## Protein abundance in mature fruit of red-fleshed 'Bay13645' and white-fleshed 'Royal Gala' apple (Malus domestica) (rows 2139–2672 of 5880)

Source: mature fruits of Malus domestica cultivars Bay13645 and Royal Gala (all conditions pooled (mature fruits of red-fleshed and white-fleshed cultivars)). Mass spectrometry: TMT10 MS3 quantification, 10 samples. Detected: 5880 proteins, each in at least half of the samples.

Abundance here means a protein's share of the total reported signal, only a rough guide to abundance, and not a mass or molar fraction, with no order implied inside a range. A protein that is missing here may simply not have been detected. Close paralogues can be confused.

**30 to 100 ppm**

| gene name | protein |
| --- | --- |
| AFase1 | non-reducing end alpha-L-arabinofuranosidase |
| atpF | ATP synthase CF0 B subunit |
| CIPK17 | non-specific serine/threonine protein kinase |
| cox2 | Cytochrome c oxidase subunit 2 |
| DHN2 | Dehydrin 2 |
| DVH24_000110 | MPN domain-containing protein |
| DVH24_000303 | 30S ribosomal protein S9 |
| DVH24_000341 | Uncharacterized protein |
| DVH24_000371 | Beta-galactosidase |
| DVH24_000481 | Exocyst subunit Exo70 family protein |
| DVH24_000486 | (S)-2-hydroxy-acid oxidase |
| DVH24_000510 | Uncharacterized protein |
| DVH24_000665 | Importin N-terminal domain-containing protein |
| DVH24_000734 | Purple acid phosphatase |
| DVH24_000760 | CAP-Gly domain-containing protein |
| DVH24_000849 | 40S ribosomal protein S8 |
| DVH24_000855 | Phytoene dehydrogenase |
| DVH24_000908 | Glycoside hydrolase family 19 catalytic domain-containing protein |
| DVH24_001189 | PCI domain-containing protein |
| DVH24_001291 | RmlD-like substrate binding domain-containing protein |
| DVH24_001440 | Serine/threonine protein phosphatase 2A regulatory subunit |
| DVH24_001522 | Short-chain dehydrogenase/reductase |
| DVH24_001550 | J domain-containing protein |
| DVH24_001692 | Uncharacterized protein |
| DVH24_001812 | Enoyl-CoA delta isomerase 2, peroxisomal-like |
| DVH24_001814 | HR-like lesion-inducer |
| DVH24_001973 | C2 domain-containing protein |
| DVH24_002004 | Inosine triphosphate pyrophosphatase |
| DVH24_002146 | Metaxin |
| DVH24_002376 | Fatty acid hydroxylase domain-containing protein |
| DVH24_002606 | Cytochrome c oxidase subunit 5C |
| DVH24_002615 | Endopeptidase Clp |
| DVH24_002621 | fumarate hydratase |
| DVH24_002649 | Large ribosomal subunit protein eL22 |
| DVH24_002707 | DUF255 domain-containing protein |
| DVH24_002835 | Ribosome-recycling factor, chloroplastic |
| DVH24_002843 | 40S ribosomal protein S24 |
| DVH24_002945 | asparagine--tRNA ligase |
| DVH24_003114 | non-specific serine/threonine protein kinase |
| DVH24_003303 | EH domain-containing protein 1 |
| DVH24_003503 | NAD(P)H dehydrogenase (quinone) |
| DVH24_003533 | UspA domain-containing protein |
| DVH24_003773 | GHMP kinase N-terminal domain-containing protein |
| DVH24_004000 | Mitochondrial import inner membrane translocase subunit TIM50 |
| DVH24_004066 | Uncharacterized protein |
| DVH24_004087 | NAC-A/B domain-containing protein |
| DVH24_004237 | Trafficking protein particle complex subunit |
| DVH24_004271 | NAD-dependent epimerase/dehydratase domain-containing protein |
| DVH24_004331 | Chlorophyll a-b binding protein, chloroplastic |
| DVH24_004375 | uracil phosphoribosyltransferase |
| DVH24_004379 | NADP-dependent oxidoreductase domain-containing protein |
| DVH24_004403 | Uncharacterized protein |
| DVH24_004589 | Phosphatidic acid phosphatase type 2/haloperoxidase domain-containing protein |
| DVH24_004657 | Translin |
| DVH24_004761 | Threonine dehydratase |
| DVH24_004848 | DNA gyrase subunit B |
| DVH24_004933 | Pre-mRNA processing factor 4 (PRP4)-like domain-containing protein |
| DVH24_005294 | CCHC-type domain-containing protein |
| DVH24_005393 | Conserved oligomeric Golgi complex subunit 4 |
| DVH24_005514 | Homoserine dehydrogenase |
| DVH24_005571 | Serine/threonine-protein phosphatase |
| DVH24_005673 | Ferredoxin |
| DVH24_005685 | AB hydrolase-1 domain-containing protein |
| DVH24_005686 | DYW domain-containing protein |
| DVH24_005703 | NADP-dependent oxidoreductase domain-containing protein |
| DVH24_005717 | Fatty acyl-CoA reductase |
| DVH24_005771 | C2H2-type domain-containing protein |
| DVH24_005822 | Large ribosomal subunit protein bL9c |
| DVH24_005851 | Lactoylglutathione lyase |
| DVH24_005902 | SIT4 phosphatase-associated family protein |
| DVH24_006233 | ABC transporter domain-containing protein |
| DVH24_006281 | Beta-glucosidase |
| DVH24_006323 | NADP-dependent oxidoreductase domain-containing protein |
| DVH24_006332 | DNA topoisomerase (ATP-hydrolyzing) |
| DVH24_006412 | ATP-dependent Clp protease proteolytic subunit |
| DVH24_006453 | NADH dehydrogenase [ubiquinone] 1 alpha subcomplex subunit 6 |
| DVH24_006606 | Ribosomal protein |
| DVH24_006610 | NAD-dependent epimerase/dehydratase domain-containing protein |
| DVH24_006745 | Clp R domain-containing protein |
| DVH24_006757 | Beta-hexosaminidase |
| DVH24_006975 | Uncharacterized protein |
| DVH24_007001 | protein-disulfide reductase |
| DVH24_007022 | Single-stranded DNA binding protein Ssb-like OB fold domain-containing protein |
| DVH24_007055 | Bet v I/Major latex protein domain-containing protein |
| DVH24_007180 | 60S ribosomal protein L34 |
| DVH24_007356 | Cytochrome b561 domain-containing protein |
| DVH24_007433 | glutamine--tRNA ligase |
| DVH24_007586 | glucan endo-1,3-beta-D-glucosidase |
| DVH24_007663 | Eukaryotic translation initiation factor 3 subunit I |
| DVH24_007710 | hydroxymethylbilane synthase |
| DVH24_007724 | Armadillo-like repeats domain-containing protein |
| DVH24_007752 | Pyruvate kinase |
| DVH24_007792 | Serine carboxypeptidase-like 18 |
| DVH24_007978 | RING-type domain-containing protein |
| DVH24_008034 | Glutathione peroxidase |
| DVH24_008042 | Protein kinase domain-containing protein |
| DVH24_008398 | TMPIT-like protein |
| DVH24_008527 | Conserved oligomeric Golgi complex subunit 2 |
| DVH24_008556 | Protein kinase domain-containing protein |
| DVH24_008623 | Uncharacterized protein |
| DVH24_008653 | RRM domain-containing protein |
| DVH24_008817 | Nitrate transporter 1/peptide transporter family protein |
| DVH24_008934 | Clp R domain-containing protein |
| DVH24_008990 | non-specific serine/threonine protein kinase |
| DVH24_009088 | Reticulon-like protein |
| DVH24_009144 | Telomeric single stranded DNA binding POT1/Cdc13 domain-containing protein |
| DVH24_009248 | 3-methyl-2-oxobutanoate dehydrogenase (2-methylpropanoyl-transferring) |
| DVH24_009265 | Translation elongation factor P/YeiP central domain-containing protein |
| DVH24_009455 | Alcohol dehydrogenase |
| DVH24_009494 | Uncharacterized protein |
| DVH24_009511 | Methyltransferase |
| DVH24_009518 | histidine--tRNA ligase |
| DVH24_009530 | SUN domain-containing protein |
| DVH24_009531 | dynamin GTPase |
| DVH24_009533 | SUI1 domain-containing protein |
| DVH24_009564 | Protein kinase domain-containing protein |
| DVH24_009580 | CP12 domain-containing protein |
| DVH24_009596 | NAD-dependent epimerase/dehydratase domain-containing protein |
| DVH24_009627 | Uncharacterized protein |
| DVH24_009640 | Catalase |
| DVH24_009730 | ACB domain-containing protein |
| DVH24_009777 | Tubulin gamma chain |
| DVH24_009844 | Large ribosomal subunit protein uL5c |
| DVH24_009848 | CAAX prenyl protease |
| DVH24_009893 | Aminotransferase class I/classII large domain-containing protein |
| DVH24_009941 | Eukaryotic translation initiation factor 4B3-like |
| DVH24_009993 | Uncharacterized protein |
| DVH24_010000 | PCI domain-containing protein |
| DVH24_010098 | Flavin-containing monooxygenase |
| DVH24_010271 | J domain-containing protein |
| DVH24_010311 | Uncharacterized protein |
| DVH24_010418 | DNA/RNA-binding protein Alba-like domain-containing protein |
| DVH24_010473 | Uncharacterized protein |
| DVH24_010484 | S-(hydroxymethyl)glutathione dehydrogenase |
| DVH24_010563 | Rho GDP-dissociation inhibitor 1-like |
| DVH24_010671 | Signal recognition particle 9 kDa protein |
| DVH24_010770 | Amine oxidase domain-containing protein |
| DVH24_010771 | Photosystem II 10 kDa polypeptide, chloroplastic |
| DVH24_010896 | 2,4-dienoyl-CoA reductase [(3E)-enoyl-CoA-producing] |
| DVH24_010941 | Succinate-semialdehyde dehydrogenase |
| DVH24_011132 | Photosystem I reaction center subunit III |
| DVH24_011138 | Thioesterase domain-containing protein |
| DVH24_011154 | Uncharacterized protein |
| DVH24_011159 | NAD-dependent epimerase/dehydratase domain-containing protein |
| DVH24_011190 | Berberine/berberine-like domain-containing protein |
| DVH24_011249 | CSC1-like protein ERD4 |
| DVH24_011484 | Homeobox domain-containing protein |
| DVH24_011545 | AB hydrolase-1 domain-containing protein |
| DVH24_011604 | MSP domain-containing protein |
| DVH24_011660 | Kinesin-like protein |
| DVH24_011754 | Protein kinase domain-containing protein |
| DVH24_011760 | SEP domain-containing protein |
| DVH24_011873 | Uncharacterized protein |
| DVH24_011915 | Importin N-terminal domain-containing protein |
| DVH24_012025 | F-box domain-containing protein |
| DVH24_012068 | Uncharacterized protein |
| DVH24_012091 | Protein kinase domain-containing protein |
| DVH24_012096 | ENTH domain-containing protein |
| DVH24_012246 | Tr-type G domain-containing protein |
| DVH24_012381 | Protein cereblon |
| DVH24_012472 | Subtilisin-like protease |
| DVH24_012532 | Uncharacterized protein |
| DVH24_012540 | adenine phosphoribosyltransferase |
| DVH24_012624 | K Homology domain-containing protein |
| DVH24_012779 | Signal peptidase complex subunit 2 |
| DVH24_012869 | Glycoside hydrolase 123 catalytic domain-containing protein |
| DVH24_012921 | 50S ribosomal protein L31 |
| DVH24_012984 | sulfate adenylyltransferase |
| DVH24_013018 | Vacuolar protein sorting-associated protein 35 |
| DVH24_013196 | NmrA-like domain-containing protein |
| DVH24_013209 | Translocation protein SEC62 |
| DVH24_013236 | Uncharacterized protein |
| DVH24_013251 | DUF3700 domain-containing protein |
| DVH24_013282 | Long-chain-fatty-acid--CoA ligase |
| DVH24_013391 | Uncharacterized protein |
| DVH24_013561 | NADP-dependent oxidoreductase domain-containing protein |
| DVH24_013607 | ABC transporter domain-containing protein |
| DVH24_013644 | Diphosphomevalonate decarboxylase |
| DVH24_013663 | cyclin-dependent kinase |
| DVH24_013667 | Uncharacterized protein |
| DVH24_013703 | Replication factor C subunit 1 |
| DVH24_013704 | pyruvate kinase |
| DVH24_013721 | K Homology domain-containing protein |
| DVH24_013831 | Uncharacterized protein |
| DVH24_013850 | Uncharacterized protein |
| DVH24_013853 | PCI domain-containing protein |
| DVH24_014004 | Nucleoporin 62 |
| DVH24_014080 | 3-phosphoshikimate 1-carboxyvinyltransferase |
| DVH24_014160 | Methyltransferase |
| DVH24_014162 | Methyltransferase |
| DVH24_014170 | RmlD-like substrate binding domain-containing protein |
| DVH24_014197 | 3-methyl-2-oxobutanoate hydroxymethyltransferase |
| DVH24_014287 | RNA helicase |
| DVH24_014598 | Uncharacterized protein |
| DVH24_014674 | Mesoderm development candidate 2 |
| DVH24_014733 | Chlorophyll a-b binding protein, chloroplastic |
| DVH24_014778 | SAC domain-containing protein |
| DVH24_014895 | Peroxidase |
| DVH24_015008 | Protein kinase domain-containing protein |
| DVH24_015012 | RNA helicase |
| DVH24_015218 | RING-type domain-containing protein |
| DVH24_015267 | Trafficking protein particle complex subunit 6B |
| DVH24_015288 | Uncharacterized protein |
| DVH24_015324 | Uncharacterized protein |
| DVH24_015336 | NAD-dependent epimerase/dehydratase domain-containing protein |
| DVH24_015353 | Serine/threonine-protein kinase BSK1-like TPR repeats domain-containing protein |
| DVH24_015461 | Tetraspanin-8-like |
| DVH24_015832 | MATH domain-containing protein |
| DVH24_015928 | Uncharacterized protein |
| DVH24_016043 | Glycerol-3-phosphate dehydrogenase |
| DVH24_016186 | Thioredoxin domain-containing protein |
| DVH24_016246 | 2-C-methyl-D-erythritol 4-phosphate cytidylyltransferase |
| DVH24_016249 | methionine S-methyltransferase |
| DVH24_016355 | protein-serine/threonine phosphatase |
| DVH24_016375 | Transmembrane 9 superfamily member |
| DVH24_016488 | Bifunctional inhibitor/plant lipid transfer protein/seed storage helical domain-containing protein |
| DVH24_016492 | Thioredoxin domain-containing protein |
| DVH24_016525 | C2 domain-containing protein |
| DVH24_016554 | AIG1-type G domain-containing protein |
| DVH24_016692 | Pentacotripeptide-repeat region of PRORP domain-containing protein |
| DVH24_016711 | Eukaryotic translation initiation factor 3 subunit C |
| DVH24_016786 | Cytochrome c oxidase subunit |
| DVH24_016862 | HotDog ACOT-type domain-containing protein |
| DVH24_016888 | ER membrane protein complex subunit 3 |
| DVH24_016906 | phosphoribosylglycinamide formyltransferase 1 |
| DVH24_016918 | ACC oxidase |
| DVH24_017013 | Fe2OG dioxygenase domain-containing protein |
| DVH24_017101 | UspA domain-containing protein |
| DVH24_017268 | Alpha-1,4 glucan phosphorylase |
| DVH24_017422 | Uncharacterized protein |
| DVH24_017465 | CobW/HypB/UreG nucleotide-binding domain-containing protein |
| DVH24_017484 | Cullin family profile domain-containing protein |
| DVH24_017548 | Methylenetetrahydrofolate reductase |
| DVH24_017584 | WW domain-containing protein |
| DVH24_017591 | GTD-binding domain-containing protein |
| DVH24_017597 | MI domain-containing protein |
| DVH24_017625 | NADP-dependent glyceraldehyde-3-phosphate dehydrogenase |
| DVH24_017633 | Lipocalin/cytosolic fatty-acid binding domain-containing protein |
| DVH24_017771 | MBD domain-containing protein |
| DVH24_017816 | NADH-cytochrome b5 reductase |
| DVH24_018018 | Fe2OG dioxygenase domain-containing protein |
| DVH24_018022 | Senescence domain-containing protein |
| DVH24_018122 | Translation machinery-associated protein 22 |
| DVH24_018132 | Serine aminopeptidase S33 domain-containing protein |
| DVH24_018247 | DUF7642 domain-containing protein |
| DVH24_018319 | Subtilisin-like protease |
| DVH24_018398 | Phosphoserine aminotransferase |
| DVH24_018629 | Uncharacterized protein |
| DVH24_018907 | Gelsolin-like domain-containing protein |
| DVH24_018909 | glucose-6-phosphate 1-epimerase |
| DVH24_018986 | Ricin B lectin domain-containing protein |
| DVH24_019080 | FAD-binding FR-type domain-containing protein |
| DVH24_019176 | Probable cytosolic iron-sulfur protein assembly protein CIAO1 homolog |
| DVH24_019247 | TLDc domain-containing protein |
| DVH24_019461 | Uncharacterized protein |
| DVH24_019486 | CDK5RAP3-like protein |
| DVH24_019530 | Pep3/Vps18/deep orange beta-propeller domain-containing protein |
| DVH24_019701 | Pyrroline-5-carboxylate reductase |
| DVH24_019796 | L-2-hydroxyglutarate dehydrogenase, mitochondrial |
| DVH24_020030 | Small nuclear ribonucleoprotein Sm D3 |
| DVH24_020050 | 4-coumarate--CoA ligase |
| DVH24_020073 | Thioredoxin domain-containing protein |
| DVH24_020086 | PCI domain-containing protein |
| DVH24_020128 | Endoglucanase |
| DVH24_020154 | TIR domain-containing protein |
| DVH24_020160 | Cysteine proteinase |
| DVH24_020225 | Major facilitator superfamily (MFS) profile domain-containing protein |
| DVH24_020378 | Rieske domain-containing protein |
| DVH24_020396 | Nuclear nucleic acid-binding protein C1D |
| DVH24_020515 | SCP domain-containing protein |
| DVH24_020528 | BRISC and BRCA1-A complex member 1 |
| DVH24_020730 | Uncharacterized protein |
| DVH24_020751 | Alpha/beta hydrolase fold-3 domain-containing protein |
| DVH24_020907 | ABC1 atypical kinase-like domain-containing protein |
| DVH24_020981 | glucan endo-1,3-beta-D-glucosidase |
| DVH24_021001 | Aspartate/glutamate/uridylate kinase domain-containing protein |
| DVH24_021399 | Cysteine proteinase |
| DVH24_021485 | Uncharacterized protein |
| DVH24_021495 | 1-phosphatidylinositol 4-kinase |
| DVH24_021592 | peptidylprolyl isomerase |
| DVH24_021687 | Cysteine protease |
| DVH24_022169 | Uncharacterized protein |
| DVH24_022323 | SAM domain-containing protein |
| DVH24_022339 | NAC-A/B domain-containing protein |
| DVH24_022420 | Peptidase S9 prolyl oligopeptidase catalytic domain-containing protein |
| DVH24_022424 | Pentacotripeptide-repeat region of PRORP domain-containing protein |
| DVH24_022572 | SIS domain-containing protein |
| DVH24_022604 | Enoyl reductase (ER) domain-containing protein |
| DVH24_022871 | Macro domain-containing protein |
| DVH24_022894 | TNase-like domain-containing protein |
| DVH24_022950 | SGNH hydrolase-type esterase domain-containing protein |
| DVH24_023116 | UDP-glucuronate decarboxylase |
| DVH24_023165 | Serine aminopeptidase S33 domain-containing protein |
| DVH24_023270 | Chorismate synthase |
| DVH24_023379 | Ultraviolet-B receptor UVR8 |
| DVH24_023486 | J domain-containing protein |
| DVH24_023490 | Thioredoxin domain-containing protein |
| DVH24_023509 | Golgin candidate 2 |
| DVH24_023644 | Uncharacterized protein |
| DVH24_023649 | P-type phospholipid transporter |
| DVH24_023692 | COBRA-like protein |
| DVH24_023704 | APO domain-containing protein |
| DVH24_023705 | NTF2 domain-containing protein |
| DVH24_023719 | Histone deacetylase domain-containing protein |
| DVH24_023806 | Uncharacterized protein |
| DVH24_023926 | Anion-transporting ATPase-like domain-containing protein |
| DVH24_023945 | Dolichyl-diphosphooligosaccharide--protein glycosyltransferase subunit 1 |
| DVH24_024176 | SEC7 domain-containing protein |
| DVH24_024413 | Uroporphyrinogen decarboxylase |
| DVH24_024429 | Chalcone-flavonone isomerase family protein |
| DVH24_024450 | Protein kinase domain-containing protein |
| DVH24_024461 | Import inner membrane translocase subunit |
| DVH24_024467 | Enoyl reductase (ER) domain-containing protein |
| DVH24_024714 | CEN-like protein 1 |
| DVH24_024790 | Uncharacterized protein |
| DVH24_024811 | Uncharacterized protein |
| DVH24_024825 | Glycosyltransferase |
| DVH24_024908 | Matrin-type domain-containing protein |
| DVH24_024944 | Importin N-terminal domain-containing protein |
| DVH24_024962 | Cytochrome b5 heme-binding domain-containing protein |
| DVH24_025046 | Importin N-terminal domain-containing protein |
| DVH24_025057 | 4-coumarate--CoA ligase |
| DVH24_025068 | NERD domain-containing protein |
| DVH24_025201 | 40S ribosomal protein S27 |
| DVH24_025223 | eRF1 domain-containing protein |
| DVH24_025451 | Small-subunit processome Utp12 domain-containing protein |
| DVH24_025461 | Uncharacterized protein |
| DVH24_025506 | type I protein arginine methyltransferase |
| DVH24_025573 | 1-deoxy-D-xylulose-5-phosphate synthase |
| DVH24_025613 | Dienelactone hydrolase domain-containing protein |
| DVH24_025775 | DM2 domain-containing protein |
| DVH24_026163 | RRM domain-containing protein |
| DVH24_026205 | Casein kinase II subunit alpha |
| DVH24_026252 | FAD dependent oxidoreductase domain-containing protein |
| DVH24_026263 | Fe2OG dioxygenase domain-containing protein |
| DVH24_026430 | Uncharacterized protein |
| DVH24_026482 | Pyridine nucleotide-disulfide oxidoreductase domain-containing protein 2 |
| DVH24_026538 | UBC core domain-containing protein |
| DVH24_026686 | Galactose oxidase-like Early set domain-containing protein |
| DVH24_026755 | Oxysterol-binding protein |
| DVH24_027116 | Small nuclear ribonucleoprotein Sm D1 |
| DVH24_027124 | Uncharacterized protein |
| DVH24_027159 | Indole-3-acetic acid-amido synthetase GH3.6 |
| DVH24_027205 | OTU domain-containing protein |
| DVH24_027283 | UDP-glucuronate decarboxylase |
| DVH24_027444 | 40S ribosomal protein S30 |
| DVH24_027788 | alpha-1,2-Mannosidase |
| DVH24_027811 | phosphoglycerate dehydrogenase |
| DVH24_027883 | Metallo-beta-lactamase domain-containing protein |
| DVH24_027931 | choline-phosphate cytidylyltransferase |
| DVH24_027944 | OTU domain-containing protein |
| DVH24_027968 | Endoplasmic reticulum vesicle transporter N-terminal domain-containing protein |
| DVH24_028048 | Vacuolar protein sorting-associated protein 11 homolog |
| DVH24_028089 | Eukaryotic translation initiation factor 4C |
| DVH24_028187 | Large ribosomal subunit protein uL6 alpha-beta domain-containing protein |
| DVH24_028381 | protein-S-isoprenylcysteine alpha-carbonyl methylesterase |
| DVH24_028397 | Metalloenzyme domain-containing protein |
| DVH24_028444 | DSBA-like thioredoxin domain-containing protein |
| DVH24_028546 | Enoyl reductase (ER) domain-containing protein |
| DVH24_028707 | ABC-type xenobiotic transporter |
| DVH24_028920 | ABC transporter domain-containing protein |
| DVH24_029334 | dolichyl-diphosphooligosaccharide--protein glycotransferase |
| DVH24_029415 | Xaa-Pro dipeptidase |
| DVH24_029483 | Uncharacterized protein |
| DVH24_029484 | threonine synthase |
| DVH24_029489 | Uncharacterized protein |
| DVH24_029512 | NADH:flavin oxidoreductase/NADH oxidase N-terminal domain-containing protein |
| DVH24_029573 | Eukaryotic translation initiation factor 3 subunit K |
| DVH24_029604 | Trafficking protein particle complex subunit 11 domain-containing protein |
| DVH24_029606 | Plant intracellular Ras-group-related LRR protein 4 |
| DVH24_029614 | Uncharacterized protein |
| DVH24_029645 | GRIP domain-containing protein |
| DVH24_029808 | CRAL-TRIO domain-containing protein |
| DVH24_029905 | Small nuclear ribonucleoprotein Sm D2 |
| DVH24_029906 | NAD(P)H dehydrogenase (quinone) |
| DVH24_029957 | Thioredoxin domain-containing protein |
| DVH24_030060 | Red chlorophyll catabolite reductase |
| DVH24_030138 | Casein kinase II subunit alpha |
| DVH24_030209 | Methyltransferase type 11 domain-containing protein |
| DVH24_030219 | SCP domain-containing protein |
| DVH24_030278 | Phosphoglycolate phosphatase |
| DVH24_030334 | UDP-arabinopyranose mutase |
| DVH24_030559 | Carboxypeptidase |
| DVH24_030660 | Methionine aminopeptidase 2 |
| DVH24_030688 | Chlorophyll a-b binding protein, chloroplastic |
| DVH24_030716 | RNA helicase |
| DVH24_030787 | sucrose synthase |
| DVH24_031018 | phosphomevalonate kinase |
| DVH24_031033 | Uncharacterized protein |
| DVH24_031074 | Tr-type G domain-containing protein |
| DVH24_031166 | Phytocyanin domain-containing protein |
| DVH24_031340 | MPN domain-containing protein |
| DVH24_031411 | RanBD1 domain-containing protein |
| DVH24_031435 | Ribosomal protein L37 |
| DVH24_031459 | Major facilitator superfamily (MFS) profile domain-containing protein |
| DVH24_031545 | Cytochrome b-c1 complex subunit Rieske, mitochondrial |
| DVH24_031614 | Ste24 endopeptidase |
| DVH24_031617 | Uncharacterized protein |
| DVH24_031737 | Titin-like |
| DVH24_031773 | Bacterial surface antigen (D15) domain-containing protein |
| DVH24_031775 | NADP-dependent oxidoreductase domain-containing protein |
| DVH24_031839 | Protein kinase domain-containing protein |
| DVH24_031901 | PDZ domain-containing protein |
| DVH24_031913 | Starch synthase catalytic domain-containing protein |
| DVH24_031936 | Uncharacterized protein |
| DVH24_031994 | Clp R domain-containing protein |
| DVH24_032244 | Uncharacterized protein |
| DVH24_032252 | Rieske domain-containing protein |
| DVH24_032442 | RRM domain-containing protein |
| DVH24_032592 | UDP-glycosyltransferases domain-containing protein |
| DVH24_032617 | coproporphyrinogen oxidase |
| DVH24_032919 | Oxysterol-binding protein |
| DVH24_033127 | Cytochrome P450 |
| DVH24_033231 | Uncharacterized protein |
| DVH24_033256 | Pinin/SDK/MemA protein domain-containing protein |
| DVH24_033349 | MICOS complex subunit MIC10 |
| DVH24_033425 | Ubiquitin-fold modifier-conjugating enzyme 1 |
| DVH24_033436 | Phosphoglycerate mutase-like protein 1 |
| DVH24_033481 | HECT-type E3 ubiquitin transferase |
| DVH24_033658 | ATP citrate synthase |
| DVH24_033707 | alanine transaminase |
| DVH24_033769 | Signal recognition particle subunit SRP72 |
| DVH24_034018 | 2-isopropylmalate synthase |
| DVH24_034049 | shikimate dehydrogenase (NADP(+)) |
| DVH24_034192 | beta-galactosidase |
| DVH24_034354 | 40S ribosomal protein S29 |
| DVH24_034367 | EGF-like domain-containing protein |
| DVH24_034539 | HECT-type E3 ubiquitin transferase |
| DVH24_034685 | Protein EXORDIUM-like 5 |
| DVH24_034801 | t-SNARE coiled-coil homology domain-containing protein |
| DVH24_035026 | GrpE protein homolog |
| DVH24_035064 | Uncharacterized protein |
| DVH24_035122 | glucan endo-1,3-beta-D-glucosidase |
| DVH24_035145 | NECAP PHear domain-containing protein |
| DVH24_035532 | PII protein |
| DVH24_035574 | ABC1 atypical kinase-like domain-containing protein |
| DVH24_035739 | AAA+ ATPase domain-containing protein |
| DVH24_035829 | T-complex protein 1 subunit alpha |
| DVH24_035858 | Ubiquitin carboxyl-terminal hydrolase |
| DVH24_035873 | Alpha/beta hydrolase fold-3 domain-containing protein |
| DVH24_035928 | asparagine--tRNA ligase |
| DVH24_035956 | L-lactate dehydrogenase |
| DVH24_036013 | Cytochrome P450 |
| DVH24_036067 | Neutral ceramidase |
| DVH24_036092 | Glycosyltransferase subfamily 4-like N-terminal domain-containing protein |
| DVH24_036097 | Phospholipid/glycerol acyltransferase domain-containing protein |
| DVH24_036209 | Peptidase M24 domain-containing protein |
| DVH24_036246 | GYF domain-containing protein |
| DVH24_036339 | Translation elongation factor P/YeiP central domain-containing protein |
| DVH24_036411 | GOLD domain-containing protein |
| DVH24_036414 | non-specific serine/threonine protein kinase |
| DVH24_036428 | Pectin acetylesterase |
| DVH24_036470 | ABC transporter domain-containing protein |
| DVH24_036538 | Eukaryotic translation initiation factor 3 subunit A |
| DVH24_036732 | Uncharacterized protein |
| DVH24_036769 | EF-hand domain-containing protein |
| DVH24_037063 | Phytocyanin domain-containing protein |
| DVH24_037082 | Cystathionine gamma synthase |
| DVH24_037137 | Aldose 1-epimerase |
| DVH24_037227 | carbonic anhydrase |
| DVH24_037250 | polyribonucleotide nucleotidyltransferase |
| DVH24_037364 | Prohibitin |
| DVH24_037375 | COP9 signalosome complex subunit 3 |
| DVH24_037376 | Phosducin thioredoxin-like domain-containing protein |
| DVH24_037419 | Nodulin-like domain-containing protein |
| DVH24_037556 | ABC transporter domain-containing protein |
| DVH24_037631 | IST1-like protein |
| DVH24_037730 | Uncharacterized protein |
| DVH24_037904 | HMA domain-containing protein |
| DVH24_037957 | Amidase domain-containing protein |
| DVH24_037997 | Lysine--tRNA ligase |
| DVH24_038017 | O-fucosyltransferase family protein |
| DVH24_038020 | glucan endo-1,3-beta-D-glucosidase |
| DVH24_038193 | HECT-type E3 ubiquitin transferase |
| DVH24_038203 | WEB family protein |
| DVH24_038309 | Calcium uniporter protein |
| DVH24_038388 | PX domain-containing protein |
| DVH24_038405 | peroxidase |
| DVH24_038408 | Peroxidase |
| DVH24_038423 | ALOG domain-containing protein |
| DVH24_038589 | Fe2OG dioxygenase domain-containing protein |
| DVH24_038710 | Uncharacterized protein |
| DVH24_038763 | enoyl-[acyl-carrier-protein] reductase |
| DVH24_038998 | MORN repeat-containing protein |
| DVH24_039211 | Uncharacterized protein |
| DVH24_039232 | Pterin-binding domain-containing protein |
| DVH24_039265 | Haloacid dehalogenase-like hydrolase domain-containing protein At4g39970 |
| DVH24_039563 | Glycosyltransferase |
| DVH24_039609 | Iron-sulfur cluster assembly protein |
| DVH24_039762 | Uncharacterized protein |
| DVH24_039772 | Nucleolar protein 56 |
| DVH24_039798 | Ubiquitin-like modifier-activating enzyme 5 |
| DVH24_039826 | 11-beta-hydroxysteroid dehydrogenase |
| DVH24_040190 | EF-hand domain-containing protein |
| DVH24_040208 | ATP-dependent Clp protease proteolytic subunit |
| DVH24_040218 | Thioredoxin domain-containing protein |
| DVH24_040628 | UDP-glucose 6-dehydrogenase |
| DVH24_040667 | GOLD domain-containing protein |
| DVH24_040758 | Glycine-rich protein |
| DVH24_040851 | Carbonic anhydrase |
| DVH24_040906 | NADP-dependent oxidoreductase domain-containing protein |
| DVH24_040957 | Membrane insertase YidC/Oxa/ALB C-terminal domain-containing protein |
| DVH24_041124 | Ubiquitin thioesterase |
| DVH24_041183 | proline--tRNA ligase |
| DVH24_041195 | Uncharacterized protein |
| DVH24_041208 | MATH domain-containing protein |
| DVH24_041221 | ATP citrate synthase |
| DVH24_041247 | S1 motif domain-containing protein |
| DVH24_041359 | Sucrose synthase |
| DVH24_041437 | Acyl carrier protein |
| DVH24_041475 | Calcium-binding protein 39-like |
| DVH24_041494 | Dienelactone hydrolase domain-containing protein |
| DVH24_041502 | CNNM transmembrane domain-containing protein |
| DVH24_041680 | E1 ubiquitin-activating enzyme |
| DVH24_041693 | CCT domain-containing protein |
| DVH24_041782 | non-specific serine/threonine protein kinase |
| DVH24_041806 | COP9 signalosome complex subunit 6 |
| DVH24_041879 | Transmembrane protein 245 |
| DVH24_042171 | Alpha/beta hydrolase fold-3 domain-containing protein |
| DVH24_042226 | BAT2 N-terminal domain-containing protein |
| DVH24_042286 | Protein CASP |
| DVH24_042403 | Diaminopimelate decarboxylase |
| DVH24_042796 | Aldehyde dehydrogenase domain-containing protein |
| EIF6 | Eukaryotic translation initiation factor 6 |
| EXP1 | Expansin |
| FK | fructokinase |
| FLS | Flavonol synthase/flavanone 3-hydroxylase |
| HrBP1 | Harpin binding protein 1 |
| MdPPO1 | Polyphenol oxidase, chloroplastic |
| PSD2 | Phosphatidylserine decarboxylase proenzyme 2 |
| SOT1 | Sorbitol transporter |
| TCP6 | T-complex protein 1 subunit delta |
| ycf1 | Hypothetical chloroplast RF1 |
| ZEP2-1 | Zeaxanthin epoxidase, chloroplastic |